Serine/threonine protein phosphatase (Rmet_0853) in Cupriavidus metallidurans

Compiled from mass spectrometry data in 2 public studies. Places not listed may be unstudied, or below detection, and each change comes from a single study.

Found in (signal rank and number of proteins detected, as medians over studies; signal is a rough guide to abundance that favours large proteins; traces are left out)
cultured cells — no. 1100 of 2100 (2 studies, 820 to 1500)

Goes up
copper ions (2 days) vs untreated, in Cupriavidus metallidurans CH34 cells in mineral water: quantified only in Cu 2 d (n=3)
copper ions (3 days) vs untreated, in Cupriavidus metallidurans CH34 cells in mineral water: quantified only in Cu 3 d (n=3)
copper ions (4 days) vs untreated, in Cupriavidus metallidurans CH34 cells in mineral water: 10x (n=3)